## Ribokinase (RBK1), Saccharomyces cerevisiae [P25332]

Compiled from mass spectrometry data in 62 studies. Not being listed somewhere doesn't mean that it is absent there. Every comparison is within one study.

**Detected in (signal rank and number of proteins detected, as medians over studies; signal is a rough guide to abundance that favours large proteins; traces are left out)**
• cultured cells — #1500 of 3500 (59 studies, middle half 1100 to 1700)
• meiotic cells — #1400 of 2600 (1 study)
• colonies — #1600 of 2500 (1 study)

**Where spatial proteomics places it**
• cytosol — yeast cells

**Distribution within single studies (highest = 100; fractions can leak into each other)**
• fractions of cultured cells: whole 100, ER membranes, Rtn1 immunoisolation 31, crude membranes 20, carbonate-washed membranes 16

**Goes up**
• tunicamycin (4 h) vs untreated — wild-type Saccharomyces cerevisiae cells grown in SCD medium — 1.9-fold (n=4)
• 42 °C for 60 min vs 25 °C, wild type — Saccharomyces cerevisiae cells — 2.9-fold (n=3)
• 42 °C for 60 min vs 25 °C, Hsf1-depleted Msn2/4-deleted cells — Saccharomyces cerevisiae cells — 1.7-fold (n=3)
• desiccated and rehydrated soluble fraction vs total lysate — clarified lysate of Saccharomyces cerevisiae BY4742 cells from log-phase culture — 3.3-fold (n=3)
• 2 ug/ml tunicamycin (3 h) vs untreated — whole-cell homogenate of Saccharomyces cerevisiae (strain SSY122) cells grown in SCD medium — 1.7-fold (n=3)

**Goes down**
• psr1 psr2 double deletion vs wild type — Saccharomyces cerevisiae P1 strain colonies grown 4 days on GMA medium — 1.8-fold (n=3)

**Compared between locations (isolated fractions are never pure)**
• Elo3-isolated ER membranes vs whole cell lysate — Saccharomyces cerevisiae cells expressing Elo3 bait grown in SCD complete medium — 6.6-fold lower (n=3)
• Rtn1-isolated ER membranes vs whole cell lysate — Saccharomyces cerevisiae cells expressing Rtn1 bait grown in SCD complete medium — 6.4-fold lower (n=3)